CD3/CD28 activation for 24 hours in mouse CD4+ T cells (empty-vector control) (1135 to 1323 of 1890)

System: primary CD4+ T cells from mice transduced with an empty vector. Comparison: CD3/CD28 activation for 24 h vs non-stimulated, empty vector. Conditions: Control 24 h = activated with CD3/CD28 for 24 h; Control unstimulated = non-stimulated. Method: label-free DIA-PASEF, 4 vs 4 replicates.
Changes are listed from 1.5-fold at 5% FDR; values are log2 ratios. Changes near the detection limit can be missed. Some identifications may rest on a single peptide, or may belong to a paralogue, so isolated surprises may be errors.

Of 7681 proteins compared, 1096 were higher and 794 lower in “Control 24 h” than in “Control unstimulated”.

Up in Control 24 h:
Gene name	Accession	Protein	Log2 fold change	Consistent replicates
Pum3	Q8BKS9	Pumilio homolog 3	+0.8	4/4
Rnf170	Q8CBG9	E3 ubiquitin-protein ligase RNF170	+0.8	4/4
Poglut2	Q9JHP7	Protein O-glucosyltransferase 2	+0.8	4/4
Mfsd8	Q8BH31	Major facilitator superfamily domain-containing protein 8	+0.8	4/4
Rcc1l	Q9CYF5	RCC1-like G exchanging factor-like protein	+0.8	4/4
Pgap1	Q3UUQ7	GPI inositol-deacylase	+0.8	4/4
Fam234b	Q8BYI8	Protein FAM234B	+0.8	4/4
Tmem14c	Q9CQN6	Transmembrane protein 14C	+0.8	4/4
Usp42	B2RQC2	Ubiquitin carboxyl-terminal hydrolase 42	+0.8	4/4
Sco2	Q8VCL2	Protein SCO2 homolog, mitochondrial	+0.8	4/4
Tsr1	Q5SWD9	Pre-rRNA-processing protein TSR1 homolog	+0.8	4/4
Slc1a5	Q9ESU7	Amino acid transporter	+0.8	4/4
Emc2	Q9CRD2	ER membrane protein complex subunit 2	+0.8	4/4
Mboat1	Q8BH98	Membrane-bound glycerophospholipid O-acyltransferase 1	+0.8	4/4
Nom1	Q3UFM5	Nucleolar MIF4G domain-containing protein 1	+0.8	4/4
Gstt3	Q99L20	Glutathione S-transferase theta-3	+0.8	4/4
Slc9a8	Q8R4D1	Sodium/hydrogen exchanger 8	+0.8	4/4
Qsox2	Q3TMX7	Sulfhydryl oxidase 2	+0.8	4/4
Ube2q2	Q8K2Z8	Ubiquitin-conjugating enzyme E2 Q2	+0.8	4/4
Gpr183	Q3U6B2	G-protein coupled receptor 183	+0.8	4/4
Fxr2	Q6P5B5	FMR1 autosomal homolog 2	+0.8	4/4
Tmed7	D3YZZ5	Transmembrane p24 trafficking protein 7	+0.8	4/4
Atp6ap2	Q9CYN9	Renin receptor	+0.8	4/4
Mrps36	Q9D6T9	Mitochondrial ribosomal protein S36	+0.8	4/4
Eapp	Q5BU09	E2F-associated phosphoprotein	+0.8	4/4
Tmem11	Q8BK08	Transmembrane protein 11, mitochondrial	+0.8	4/4
Bltp3b	A2RSJ4	Bridge-like lipid transfer protein family member 3B	+0.8	4/4
Dhrsx	Q8VBZ0	Polyprenol dehydrogenase	+0.8	4/4
Emc3	Q99KI3	ER membrane protein complex subunit 3	+0.8	4/4
Zcchc9	Q8R1J3	Zinc finger CCHC domain-containing protein 9	+0.8	4/4
Mtco1	P00397	Cytochrome c oxidase subunit 1	+0.8	4/4
Clpb	Q60649	Mitochondrial disaggregase	+0.8	4/4
Entpd6	Q3U0P5	Ectonucleoside triphosphate diphosphohydrolase 6	+0.8	4/4
Slc19a1	P41438	Reduced folate transporter	+0.8	4/4
Slc20a1	Q61609	Sodium-dependent phosphate transporter 1	+0.8	4/4
Ndufb7	Q9CR61	NADH dehydrogenase [ubiquinone] 1 beta subcomplex subunit 7	+0.8	4/4
Lmbrd1	Q8K0B2	Lysosomal cobalamin transport escort protein LMBD1	+0.8	4/4
Usp33	Q8R5K2	Ubiquitin carboxyl-terminal hydrolase 33	+0.8	4/4
Tor3a	Q9ER38	Torsin-3A	+0.8	4/4
Orai1	Q8BWG9	Calcium release-activated calcium channel protein 1	+0.8	4/4
Tmem39b	Q810L4	Transmembrane protein 39B	+0.8	4/4
Slc7a1	Q09143	High affinity cationic amino acid transporter 1	+0.8	4/4
Mpc2	Q9D023	Mitochondrial pyruvate carrier 2	+0.8	4/4
Midn	Q3TPJ7	Midnolin	+0.8	4/4
Pdp2	Q504M2	[Pyruvate dehydrogenase [acetyl-transferring]]-phosphatase 2, mitochondrial	+0.8	4/4
Nol10	Q5RJG1	Nucleolar protein 10	+0.8	4/4
Abt1	Q9QYL7	Activator of basal transcription 1	+0.8	4/4
Shq1	Q7TMX5	Protein SHQ1 homolog	+0.8	4/4
Dhodh	O35435	Dihydroorotate dehydrogenase (quinone), mitochondrial	+0.8	4/4
Snrnp48	Q9D361	U11/U12 small nuclear ribonucleoprotein 48 kDa protein	+0.8	4/4
Cox16	Q9CR63	Cytochrome c oxidase assembly protein COX16 homolog, mitochondrial	+0.8	4/4
Slc39a7	Q31125	Zinc transporter SLC39A7	+0.8	4/4
Dnaja3	Q99M87	DnaJ homolog subfamily A member 3, mitochondrial	+0.8	4/4
Mlx	O08609	Max-like protein X	+0.8	4/4
Gk	Q64516	Glycerol kinase	+0.8	4/4
Cpeb4	Q7TN98	Cytoplasmic polyadenylation element-binding protein 4	+0.8	4/4
Irf1	P15314	Interferon regulatory factor 1	+0.8	4/4
Slc38a10	Q5I012	Solute carrier family 38 member 10	+0.8	4/4
Ptdss1	Q99LH2	Phosphatidylserine synthase 1	+0.8	4/4
Agpat5	Q9D1E8	1-acyl-sn-glycerol-3-phosphate acyltransferase epsilon	+0.8	4/4
Surf2	P09926	Surfeit locus protein 2	+0.8	4/4
Taf1a	P97357	TATA box-binding protein-associated factor RNA polymerase I subunit A	+0.8	4/4
Rab5a	Q9CQD1	Ras-related protein Rab-5A	+0.8	4/4
Chpf2	Q3UU43	Hexosyltransferase	+0.8	4/4
Rpl35	Q6ZWV7	Large ribosomal subunit protein uL29	+0.8	4/4
B3galt6	Q91Z92	Beta-1,3-galactosyltransferase 6	+0.8	4/4
Uqcc1	Q9CWU6	Ubiquinol-cytochrome c reductase complex assembly factor 1	+0.8	4/4
Golt1b	Q9CR60	Vesicle transport protein GOT1B	+0.8	4/4
Rab2b	P59279	Ras-related protein Rab-2B	+0.8	4/4
Polr1d	P97304	DNA-directed RNA polymerases I and III subunit RPAC2	+0.8	4/4
Wdr43	Q6ZQL4	WD repeat-containing protein 43	+0.8	4/4
Edem2	Q8BJT9	ER degradation-enhancing alpha-mannosidase-like protein 2	+0.8	4/4
Mrm1	Q99J25	rRNA methyltransferase 1, mitochondrial	+0.8	4/4
Mrto4	Q9D0I8	mRNA turnover protein 4 homolog	+0.8	4/4
Ptpmt1	Q66GT5	Phosphatidylglycerophosphatase and protein-tyrosine phosphatase 1	+0.8	4/4
Emc10	Q3TAS6	ER membrane protein complex subunit 10	+0.8	4/4
Mtnd4	P03911	NADH-ubiquinone oxidoreductase chain 4	+0.8	4/4
Rnf7	Q9WTZ1	RING-box protein 2	+0.7	4/4
Hccs	P53702	Holocytochrome c-type synthase	+0.7	4/4
Tmed9	Q99KF1	Transmembrane emp24 domain-containing protein 9	+0.7	4/4
mt-Nd3	P03899	NADH-ubiquinone oxidoreductase chain 3	+0.7	4/4
Emc6	Q9CQW0	ER membrane protein complex subunit 6	+0.7	4/4
Ndufa6	Q9CQZ5	NADH dehydrogenase [ubiquinone] 1 alpha subcomplex subunit 6	+0.7	4/4
Erp29	P57759	Endoplasmic reticulum resident protein 29	+0.7	4/4
Hacd3	Q8K2C9	Very-long-chain (3R)-3-hydroxyacyl-CoA dehydratase 3	+0.7	4/4
Rrp15	Q9CYX7	RRP15-like protein	+0.7	4/4
Btla	Q7TSA3	B- and T-lymphocyte attenuator	+0.7	4/4
Noa1	Q9JJG9	Nitric oxide-associated protein 1	+0.7	4/4
Rnf5	O35445	E3 ubiquitin-protein ligase RNF5	+0.7	4/4
Bet1	O35623	BET1 homolog	+0.7	4/4
Ndufaf3	Q9JKL4	NADH dehydrogenase [ubiquinone] 1 alpha subcomplex assembly factor 3	+0.7	4/4
Srprb	P47758	Signal recognition particle receptor subunit beta	+0.7	4/4
Ormdl3	Q9CPZ6	ORM1-like protein 3	+0.7	4/4
Esf1	Q3V1V3	ESF1 homolog	+0.7	4/4
Aamp	J3QN89	Angio-associated migratory protein	+0.7	4/4

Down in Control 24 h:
Gene name	Protein id	Protein name	Log2 fold change	Consistent replicates
Uap1l1	Q3TW96	UDP-N-acetylhexosamine pyrophosphorylase-like protein 1	-0.7	4/4
Ggct	Q9D7X8	Gamma-glutamylcyclotransferase	-0.7	4/4
Psap	Q61207	Prosaposin	-0.7	4/4
Akap13	A0A140LJJ5	A kinase (PRKA) anchor protein 13	-0.7	4/4
Lrch4	Q921G6	Leucine-rich repeat and calponin homology domain-containing protein 4	-0.7	4/4
Dck	P43346	Deoxycytidine kinase	-0.7	4/4
Smchd1	Q6P5D8	Structural maintenance of chromosomes flexible hinge domain-containing protein 1	-0.7	4/4
Ncaph	Q8C156	Condensin complex subunit 2	-0.7	4/4
Pgam1	Q9DBJ1	Phosphoglycerate mutase 1	-0.7	4/4
Themis	Q8BGW0	Protein THEMIS	-0.7	4/4
Zfp26	G3XA08	Zinc finger protein 26	-0.7	4/4
Dok2	O70469	Docking protein 2	-0.7	4/4
Itga4	Q00651	Integrin alpha-4	-0.7	4/4
Ggact	Q923B0	Gamma-glutamylaminecyclotransferase	-0.7	4/4
Rps6kb2	Q9Z1M4	Ribosomal protein S6 kinase beta-2	-0.7	4/4
Ankrd44	B2RXR6	Serine/threonine-protein phosphatase 6 regulatory ankyrin repeat subunit B	-0.7	4/4
Shcbp1	Q9Z179	SHC SH2 domain-binding protein 1	-0.7	4/4
Gnb2	P62880	Guanine nucleotide-binding protein G(I)/G(S)/G(T) subunit beta-2	-0.7	4/4
Nudt14	Q9D142	Uridine diphosphate glucose pyrophosphatase NUDT14	-0.7	4/4
Rnf146	Q9CZW6	E3 ubiquitin-protein ligase RNF146	-0.7	3/3
Birc5	O70201	Baculoviral IAP repeat-containing protein 5	-0.7	4/4
Mad2l1	Q9Z1B5	Mitotic spindle assembly checkpoint protein MAD2A	-0.7	4/4
Sh3kbp1	Q8R550	SH3 domain-containing kinase-binding protein 1	-0.7	4/4
Mdc1	Q5PSV9	Mediator of DNA damage checkpoint protein 1	-0.7	4/4
Pik3r1	P26450	Phosphatidylinositol 3-kinase regulatory subunit alpha	-0.7	4/4
Arhgap25	Q8BYW1	Rho GTPase-activating protein 25	-0.7	4/4
Sp2	Q9D2H6	Transcription factor Sp2	-0.7	4/4
Cryz	P47199	Quinone oxidoreductase	-0.7	4/4
Eno2	P17183	Gamma-enolase	-0.7	4/4
Cep41	Q99NF3	Centrosomal protein of 41 kDa	-0.7	4/4
Casp8	O89110	Caspase-8	-0.7	4/4
Naaa	Q9D7V9	N-acylethanolamine-hydrolyzing acid amidase	-0.7	4/4
Ctdsp1	P58466	Carboxy-terminal domain RNA polymerase II polypeptide A small phosphatase 1	-0.7	4/4
Arhgef6	Q8K4I3	Rho guanine nucleotide exchange factor 6	-0.7	4/4
Mif	P34884	Macrophage migration inhibitory factor	-0.7	4/4
Ccdc92	Q8VDN4	Coiled-coil domain-containing protein 92	-0.7	3/3
Paxx	Q8K0Y7	Protein PAXX	-0.7	4/4
Ing1	Q9QXV3	Inhibitor of growth protein 1	-0.7	4/4
Kif4	P33174	Chromosome-associated kinesin KIF4	-0.7	4/4
Cyrib	Q921M7	CYFIP-related Rac1 interactor B	-0.7	4/4
Patz1	Q5NBY9	POZ (BTB) and AT hook-containing zinc finger 1	-0.7	4/4
Arpp19	P56212	cAMP-regulated phosphoprotein 19	-0.7	4/4
Ptma	P26350	Prothymosin alpha	-0.7	4/4
Rinl	Q80UW3	Ras and Rab interactor-like protein	-0.7	4/4
Fam168a	Q8BGZ2	Protein FAM168A	-0.7	4/4
Pxn	Q8VI36	Paxillin	-0.7	4/4
Cast	P51125	Calpastatin	-0.7	4/4
Emp3	O35912	Epithelial membrane protein 3	-0.7	4/4
Asl	Q91YI0	Argininosuccinate lyase	-0.7	4/4
Eml2	Q7TNG5	Echinoderm microtubule-associated protein-like 2	-0.7	4/4
Igf2	P09535	Insulin-like growth factor 2	-0.7	4/4
Rasgrp1	Q9Z1S3	RAS guanyl-releasing protein 1	-0.7	4/4
Rad51ap1	Q8C551	RAD51-associated protein 1	-0.7	4/4
Rusc1	A0A0G2JE41	RUN and SH3 domain containing 1	-0.7	4/4
Cdca3	Q99M54	Cell division cycle-associated protein 3	-0.7	4/4
Plaat3	Q8R3U1	Phospholipase A and acyltransferase 3	-0.7	4/4
Glo1	Q9CPU0	Lactoylglutathione lyase	-0.7	4/4
Itgb1bp1	O35671	Integrin beta-1-binding protein 1	-0.7	4/4
Pgm2	Q7TSV4	Phosphopentomutase	-0.7	4/4
Foxo3	Q9WVH4	Forkhead box protein O3	-0.7	4/4
Ppp1r21	Q3TDD9	Protein phosphatase 1 regulatory subunit 21	-0.7	4/4
Trav12-1	A0N8R1	T cell receptor alpha variable 12D-1	-0.7	4/4
Plekhf1	Q3TB82	Pleckstrin homology domain-containing family F member 1	-0.7	4/4
Trim14	Q8BVW3	Tripartite motif-containing protein 14	-0.7	4/4
Rac2	Q05144	Ras-related C3 botulinum toxin substrate 2	-0.7	4/4
Spata6	Q3U6K5	Spermatogenesis-associated protein 6	-0.7	3/3
Plcg1	Q62077	1-phosphatidylinositol 4,5-bisphosphate phosphodiesterase gamma-1	-0.7	4/4
Crtc3	Q91X84	CREB-regulated transcription coactivator 3	-0.7	4/4
Prkar1a	Q9DBC7	cAMP-dependent protein kinase type I-alpha regulatory subunit	-0.7	4/4
Pagr1a	Q99L02	PAXIP1-associated glutamate-rich protein 1A	-0.7	4/4
Numa1	E9Q7G0	Nuclear mitotic apparatus protein 1	-0.7	4/4
Rnf220	Q9D4L6	Ring finger protein 220	-0.7	4/4
Il7r	P16872	Interleukin-7 receptor subunit alpha	-0.7	4/4
Basp1	Q91XV3	Brain acid soluble protein 1	-0.7	4/4
Pebp1	P70296	Phosphatidylethanolamine-binding protein 1	-0.7	4/4
Coro1b	Q9WUM3	Coronin-1B	-0.7	4/4
Nudt4	Q8R2U6	Diphosphoinositol polyphosphate phosphohydrolase 2	-0.7	4/4
Oit3	Q8R4V5	Oncoprotein-induced transcript 3 protein	-0.7	3/3
Rad51b	O35719	DNA repair protein RAD51 homolog 2	-0.7	4/4
Rb1	P13405	Retinoblastoma-associated protein	-0.7	4/4
Dr1	Q91WV0	Protein Dr1	-0.7	4/4
Chaf1a	Q9QWF0	Chromatin assembly factor 1 subunit A	-0.7	4/4
Dcps	Q9DAR7	m7GpppX diphosphatase	-0.7	4/4
Bad	Q61337	Bcl2-associated agonist of cell death	-0.7	4/4
Pygl	Q9ET01	Glycogen phosphorylase, liver form	-0.7	4/4
Map3k3	Q61084	Mitogen-activated protein kinase kinase kinase 3	-0.7	4/4
Msh3	A0A087WQ16	DNA mismatch repair protein	-0.7	4/4
Fkbp1a	P26883	Peptidyl-prolyl cis-trans isomerase FKBP1A	-0.7	4/4
Map3k1	P53349	Mitogen-activated protein kinase kinase kinase 1	-0.7	4/4
Tpd52	Q62393	Tumor protein D52	-0.7	4/4
Rnaseh2c	Q9CQ18	Ribonuclease H2 subunit C	-0.7	4/4
Nudt3	Q9JI46	Diphosphoinositol polyphosphate phosphohydrolase 1	-0.7	4/4
Kdm3b	Q6ZPY7	Lysine-specific demethylase 3B	-0.7	4/4
Snx33	Q4VAA7	Sorting nexin-33	-0.7	4/4